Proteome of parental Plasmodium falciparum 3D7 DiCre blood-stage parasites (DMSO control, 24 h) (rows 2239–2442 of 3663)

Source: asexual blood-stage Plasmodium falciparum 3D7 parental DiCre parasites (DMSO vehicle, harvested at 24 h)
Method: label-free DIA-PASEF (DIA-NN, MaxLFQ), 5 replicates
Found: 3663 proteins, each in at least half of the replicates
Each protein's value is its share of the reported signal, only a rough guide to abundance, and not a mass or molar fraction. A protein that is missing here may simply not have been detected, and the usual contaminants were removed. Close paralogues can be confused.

2239. PF3D7_0529300 – Apicoplast TIC22 protein  33 ppm
2240. PF3D7_0711300 – Uncharacterized protein  33 ppm
2241. PF3D7_1038900 – Esterase, putative  33 ppm
2242. PF3D7_1433100 – HID1 domain-containing protein, putative  33 ppm
2243. GPI8 – GPI-anchor transamidase  33 ppm
2244. PF3D7_0502900 – Mitochondrial import inner membrane translocase subunit  33 ppm
2245. PF3D7_0806500 – DnaJ protein, putative  33 ppm
2246. PF3D7_1209700 – Transmembrane protein  33 ppm
2247. PF3D7_1344100 – Oxidation resistance protein 1  33 ppm
2248. PF3D7_1343200 – tRNA guanosine-2'-O-methyltransferase, putative  33 ppm
2249. PF3D7_1324200 – Micro-fibrillar-associated protein, putative  33 ppm
2250. PF3D7_1432900 – SF-assemblin, putative  33 ppm
2251. PF3D7_1425300 – Uncharacterized protein  33 ppm
2252. PF3D7_0308100 – Zinc finger protein, putative  33 ppm
2253. PF3D7_0410400 – Exosome complex component RRP4  33 ppm
2254. PF3D7_1365400 – Ubiquitin-activating enzyme  33 ppm
2255. PF3D7_1332400 – Nucleotidyltransferase, putative  33 ppm
2256. PF3D7_0919800 – Oxidation resistance protein 1  33 ppm
2257. PF3D7_1310000 – ATP synthase subunit O, mitochondrial, putative  33 ppm
2258. PF3D7_0621100 – Uncharacterized protein  33 ppm
2259. PF3D7_1402000 – Exopolyphosphatase  33 ppm
2260. PF3D7_1435100 – Ribonuclease H2 subunit B, putative  33 ppm
2261. PF3D7_1430300 – diphosphoinositol-pentakisphosphate 1-kinase  33 ppm
2262. PF3D7_1118000 – Uncharacterized protein  33 ppm
2263. PF3D7_1134500 – GPI inositol-deacylase  32 ppm
2264. PF3D7_0321600 – ATP-dependent RNA helicase DDX42, putative  32 ppm
2265. PF3D7_0829400 – Prolyl 4-hydroxylase subunit alpha, putative  32 ppm
2266. PF3D7_0523300 – Cytochrome c oxidase subunit ApiCOX18, putative  32 ppm
2267. PF3D7_1455300 – Pv-fam-g protein  32 ppm
2268. PF3D7_1129800 – Uncharacterized protein  32 ppm
2269. PF3D7_0722700 – Uncharacterized protein  32 ppm
2270. PF3D7_0509300 – Uncharacterized protein  32 ppm
2271. PF3D7_0315800 – Zinc finger protein, putative  32 ppm
2272. PF3D7_1028600 – Uncharacterized protein  32 ppm
2273. PF3D7_1419600 – Uncharacterized protein  32 ppm
2274. PF3D7_0929700 – Uncharacterized protein  32 ppm
2275. PF3D7_0930800 – Uncharacterized protein  32 ppm
2276. PF3D7_1464200 – Zinc finger protein, putative  32 ppm
2277. PF3D7_0930500 – diacylglycerol kinase (ATP)  32 ppm
2278. PF3D7_1022800 – 4-hydroxy-3-methylbut-2-en-1-yl diphosphate synthase (ferredoxin), chloroplastic  32 ppm
2279. PF3D7_0903000 – Transmembrane protein  32 ppm
2280. PF3D7_0510400 – PDCD2 domain-containing protein, putative  32 ppm
2281. PF3D7_1332200 – Uncharacterized protein  32 ppm
2282. PF3D7_0307400 – ATP-dependent Clp protease proteolytic subunit  32 ppm
2283. PF3D7_0810700 – Uncharacterized protein  32 ppm
2284. PF3D7_1326000 – Uncharacterized protein  32 ppm
2285. PF3D7_1128900 – Uncharacterized protein  32 ppm
2286. PF3D7_1009600 – Protein phosphatase  32 ppm
2287. PF3D7_0725100 – Uncharacterized protein  32 ppm
2288. PF3D7_0820900 – Uncharacterized protein  32 ppm
2289. PF3D7_1002200 – Tryptophan-rich antigen 3  32 ppm
2290. PF3D7_0703000 – Uncharacterized protein  31 ppm
2291. PF3D7_1143800 – Oocyst capsule protein Cap93, putative  31 ppm
2292. PF3D7_1359200 – High mobility group protein B4, putative  31 ppm
2293. PF3D7_0414900 – Armadillo-domain containing rhoptry protein  31 ppm
2294. PF3D7_1008000 – histone deacetylase  31 ppm
2295. CDPK2 – Calcium-dependent protein kinase 2  31 ppm
2296. PF3D7_1123100 – Calcium-dependent protein kinase 7  31 ppm
2297. PF3D7_0727600 – Uncharacterized protein  31 ppm
2298. PF3D7_1405500 – COBW domain-containing protein 1, putative  31 ppm
2299. PF3D7_0407900 – AAA family ATPase, putative  31 ppm
2300. PF3D7_0321900 – Cyclic amine resistance locus protein  31 ppm
2301. PF3D7_1321800 – Vesicle transport protein  31 ppm
2302. PF3D7_0711100 – Uncharacterized protein  31 ppm
2303. PF3D7_0907900 – Peptide deformylase  31 ppm
2304. PF3D7_1139200 – VPS9 domain-containing protein, putative  31 ppm
2305. PF3D7_0619700 – F-box domain-containing protein  31 ppm
2306. PF3D7_0716200 – PDCD2 domain-containing protein, putative  31 ppm
2307. PF3D7_0720200 – P53 and DNA damage-regulated protein 1  31 ppm
2308. PF3D7_0934100 – DNA 5'-3' helicase  31 ppm
2309. PF3D7_1418900 – ATP-dependent RNA helicase  31 ppm
2310. PF3D7_0816100 – Phosphopantothenoylcysteine decarboxylase, putative  31 ppm
2311. PF3D7_0707600 – Mediator of RNA polymerase II transcription subunit 10, putative  31 ppm
2312. PF3D7_0803600.1 – GRAM domain-containing protein  31 ppm
2313. PF3D7_1415500 – Uncharacterized protein  31 ppm
2314. PF3D7_1411100.1 – Uncharacterized protein  31 ppm
2315. PF3D7_1235200 – H(+)-exporting diphosphatase  31 ppm
2316. PF3D7_0928500 – Ribosomal RNA-processing protein 14/surfeit locus protein 6 C-terminal domain-containing protein  31 ppm
2317. YVH1 – Dual specificity protein phosphatase YVH1  31 ppm
2318. PF3D7_1239500 – DNA topoisomerase 2  31 ppm
2319. PF3D7_0706100 – Uncharacterized protein  30 ppm
2320. PF3D7_0731500 – Erythrocyte binding antigen-175  30 ppm
2321. PF3D7_0525400 – 7-helix-1 protein  30 ppm
2322. PF3D7_0728900 – RNA-binding protein, putative  30 ppm
2323. PF3D7_1324100 – Uncharacterized protein  30 ppm
2324. PF3D7_1421400 – DNA-directed RNA polymerase III subunit RPC6  30 ppm
2325. PF3D7_1138000 – Sox C-terminal domain-containing protein  30 ppm
2326. PF3D7_1333200 – Ubiquitin-activating enzyme  30 ppm
2327. PF3D7_0203400 – Microtubule-associated protein Jupiter  30 ppm
2328. PF3D7_1009900 – Heptatricopeptide repeat-containing protein, putative  30 ppm
2329. PF3D7_0912100 – Zinc finger protein, putative  30 ppm
2330. PF3D7_0913700 – Uncharacterized protein  30 ppm
2331. PF3D7_0515800 – BolA-like protein, putative  30 ppm
2332. PF3D7_0615700 – RNA and export factor binding protein, putative  30 ppm
2333. PF3D7_1368800 – DNA repair endonuclease XPF, putative  30 ppm
2334. PF3D7_1031200 – MORN repeat-containing protein 1  30 ppm
2335. PF3D7_1405400 – DNA mismatch repair protein, putative  29 ppm
2336. PF3D7_1403700 – Translocation associated membrane protein, putative  29 ppm
2337. PF3D7_1405000 – Uncharacterized protein  29 ppm
2338. PF3D7_0310900 – Uncharacterized protein  29 ppm
2339. PF3D7_1251400 – Uncharacterized protein  29 ppm
2340. PF3D7_0604300 – Uncharacterized protein  29 ppm
2341. PF3D7_1418200 – Uncharacterized protein  29 ppm
2342. ABCB6 – ABC transporter ATM1  29 ppm
2343. PF3D7_1205300 – Plasmodium RESA N-terminal domain-containing protein  29 ppm
2344. PF3D7_1352000 – GTP-binding protein, putative  29 ppm
2345. PF3D7_1014400 – Cyclin-dependent kinase 2 homolog  29 ppm
2346. PF3D7_1310800 – Tetratricopeptide repeat protein, putative  29 ppm
2347. PF3D7_1228300 – non-specific serine/threonine protein kinase  29 ppm
2348. PF3D7_1332500 – SAM-dependent RNA methyltransferase, putative  29 ppm
2349. PF3D7_0508900 – Uncharacterized protein  29 ppm
2350. PF3D7_1411200 – Rhomboid-like protease  29 ppm
2351. K1 – Potassium channel K1  29 ppm
2352. PF3D7_1225300 – PIN domain-containing protein  29 ppm
2353. PF3D7_1247200 – STEEP1 domain-containing protein  29 ppm
2354. PF3D7_1309400 – HORMA domain protein, putative  29 ppm
2355. PF3D7_0910200 – Uncharacterized protein  29 ppm
2356. PF3D7_0202600.2 – Nucleic acid binding protein, putative  29 ppm
2357. PF3D7_0520100 – Protein phosphatase PPM9, putative  29 ppm
2358. PF3D7_1013700 – Thioredoxin domain-containing protein  29 ppm
2359. PF3D7_1104300 – Uncharacterized protein  29 ppm
2360. PF3D7_0915600 – Uncharacterized protein  29 ppm
2361. PF3D7_0314400 – Serine/threonine-protein phosphatase  29 ppm
2362. PF3D7_1306800 – RED-like protein, putative  29 ppm
2363. PF3D7_0100400 – Rifin  29 ppm
2364. SufD – Iron-sulfur cluster assembly protein SufD  28 ppm
2365. PF3D7_1410900 – Ribosome maturation protein SBDS, putative  28 ppm
2366. PF3D7_0915200 – Ribonuclease H2 subunit C, putative  28 ppm
2367. PF3D7_1232600 – Uncharacterized protein  28 ppm
2368. PF3D7_1223300 – DNA topoisomerase (ATP-hydrolyzing)  28 ppm
2369. PF3D7_0615000 – Uncharacterized protein  28 ppm
2370. PF3D7_0626200 – Uncharacterized protein  28 ppm
2371. PF3D7_1035700 – Duffy binding-like merozoite surface protein  28 ppm
2372. PF3D7_0926100 – Protein kinase, putative  28 ppm
2373. PF3D7_0422300 – Tubulin alpha chain  28 ppm
2374. PF3D7_0815700 – Ubiquitin  28 ppm
2375. PF3D7_1205200 – HAD domain ookinete protein, putative  28 ppm
2376. PF3D7_0629000 – Glucosamine 6-phosphate N-acetyltransferase  28 ppm
2377. PF07_0086 – Uncharacterized membrane protein  28 ppm
2378. PF3D7_1141800 – EELM2 domain-containing protein, putative  28 ppm
2379. PF3D7_1337100 – Cyclin-dependent kinase 2 homolog  28 ppm
2380. PF3D7_0717300 – Transcription initiation factor IIE subunit alpha, putative  28 ppm
2381. PF3D7_0907200 – GTPase-activating protein, putative  28 ppm
2382. PF3D7_1111700 – Uncharacterized protein  28 ppm
2383. PF3D7_1028500 – Partial CSTF domain-containing protein, putative  28 ppm
2384. PF3D7_1033500 – WD repeat-containing protein 70, putative  28 ppm
2385. PF3D7_0831000 – Plasmodium RESA N-terminal domain-containing protein  28 ppm
2386. PF3D7_0420000 – Zinc finger protein, putative  28 ppm
2387. PF3D7_0924200 – Heptatricopeptide repeat-containing protein, putative  28 ppm
2388. PF3D7_0818000 – U4/U6.U5 small nuclear ribonucleoprotein, putative  28 ppm
2389. PF3D7_1347100 – DNA topoisomerase  28 ppm
2390. PF3D7_0103300 – RING-type domain-containing protein  28 ppm
2391. PF3D7_0215300 – Acyl-CoA synthetase  28 ppm
2392. FVRT1 – Divalent metal transporter 1  28 ppm
2393. PF3D7_1456900 – Uncharacterized protein  28 ppm
2394. PF3D7_1435600 – Uncharacterized protein  27 ppm
2395. PF3D7_1005600 – DnaJ protein, putative  27 ppm
2396. PF3D7_1339700 – Uncharacterized protein  27 ppm
2397. PF3D7_1440200 – Stromal-processing peptidase, putative  27 ppm
2398. PF3D7_1472700 – DNA-directed RNA polymerase, alpha subunit, putative  27 ppm
2399. PF3D7_1025100 – glutamine--fructose-6-phosphate transaminase (isomerizing)  27 ppm
2400. PF3D7_1205100 – O-phosphoseryl-tRNA(Sec) selenium transferase  27 ppm
2401. PF3D7_0614000 – Thiamine-phosphate synthase, putative  27 ppm
2402. PF3D7_0317400 – DNA replication complex GINS protein, putative  27 ppm
2403. PF3D7_0301300 – Epoxide hydrolase 1  27 ppm
2404. PF3D7_1338500 – Uncharacterized protein  27 ppm
2405. PF3D7_0825000 – Uncharacterized protein  27 ppm
2406. PF3D7_0517900 – Zinc finger protein, putative  27 ppm
2407. PF3D7_0918200.1 – Large ribosomal subunit protein uL3c  27 ppm
2408. PF3D7_0812200 – Trypsin-like serine protease, putative  27 ppm
2409. PF3D7_0922800 – Uncharacterized protein  27 ppm
2410. PF3D7_1456000 – AP2 domain transcription factor, putative  27 ppm
2411. PF3D7_1252600 – Esterase, putative  27 ppm
2412. PF3D7_0818400 – rRNA-processing protein FCF1, putative  27 ppm
2413. PF3D7_0213500 – Tetratricopeptide repeat protein, putative  27 ppm
2414. PF3D7_0614900 – Uncharacterized protein  27 ppm
2415. PF3D7_1452500 – Syntaxin-6, putative  27 ppm
2416. PF3D7_1212800 – Succinate dehydrogenase [ubiquinone] iron-sulfur subunit, mitochondrial  27 ppm
2417. PF3D7_1320700 – Uncharacterized protein  27 ppm
2418. PF3D7_0322400 – Regulator of initiation factor 2 (eIF2)  27 ppm
2419. PF3D7_1452100 – Leucine-rich repeat protein  27 ppm
2420. PF3D7_0105700 – Asparagine-rich antigen Pfa35-2  27 ppm
2421. PF3D7_0321800 – WD repeat-containing protein, putative  27 ppm
2422. PF3D7_0929900 – Uncharacterized protein  27 ppm
2423. PF3D7_1145200 – Serine/threonine protein kinase, putative  27 ppm
2424. PF3D7_1110900 – ES2 protein, putative  27 ppm
2425. PF3D7_0730800.1 – Uncharacterized protein  27 ppm
2426. PF3D7_1122200 – JmjC domain-containing protein, putative  27 ppm
2427. PF3D7_0615800 – Conserved oligomeric Golgi complex subunit 4, putative  27 ppm
2428. PF3D7_1110300 – G-patch domain-containing protein  27 ppm
2429. PF3D7_0320600 – Uncharacterized protein  27 ppm
2430. PF3D7_0724000 – Rab GTPase activator and protein kinase, putative  27 ppm
2431. PF3D7_1463400 – DNA-directed RNA polymerase III subunit RPC4, putative  27 ppm
2432. PF3D7_0416000 – RNA-binding protein, putative  27 ppm
2433. PF3D7_1243800 – WD repeat-containing protein 82, putative  27 ppm
2434. PF3D7_1364300 – RNA helicase  27 ppm
2435. PF14_0013 – Uncharacterized J domain-containing protein PF3D7_1401100  27 ppm
2436. PF3D7_1303500 – Sodium/hydrogen exchanger  26 ppm
2437. PF3D7_1202300 – Dynein heavy chain, putative  26 ppm
2438. PF3D7_1035000 – U2 snRNA/tRNA pseudouridine synthase, putative  26 ppm
2439. PF3D7_0921000.1 – Ubiquitin-conjugating enzyme E2, putative  26 ppm
2440. PF3D7_1403600 – Selenoprotein  26 ppm
2441. PF14_0570 – NAD(P)H-hydrate epimerase  26 ppm
2442. PF3D7_1473500 – Uncharacterized protein  26 ppm